Uncharacterized protein (PF3D7_0205600) in Plasmodium falciparum [O96151]

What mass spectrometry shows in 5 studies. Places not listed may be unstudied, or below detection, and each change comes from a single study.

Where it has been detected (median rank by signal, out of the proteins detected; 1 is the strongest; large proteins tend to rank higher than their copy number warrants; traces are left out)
- stage V gametocytes	rank 960 of 2300 (1 study)
- gametocytes	rank 1500 of 4300 (1 study)
- cultured cells	rank 1800 of 3800 (2 studies, 1100 to 2500)
- asexual blood stage (Plasmodium falciparum with Homo sapiens)	rank 2500 of 5900 (1 study)
- cultured cells (Plasmodium falciparum with Homo sapiens)	rank 1800 of 2600 (1 study)

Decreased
- GID2 knockout vs wild type, in Plasmodium falciparum parasites in cultured human red blood cells, whole cell lysate: 1.8x (n=5)
- DPL deletion vs wild type, day 6, in Plasmodium falciparum IGP2 gametocytes in cultured human red blood cells: 1.6x (n=4)
- DPL deletion vs wild type, day 9, in Plasmodium falciparum IGP2 gametocytes in cultured human red blood cells: 2.3x (n=4)
- DPL deletion vs wild type, day 12, in Plasmodium falciparum IGP2 gametocytes in cultured human red blood cells: 3.7x (n=4)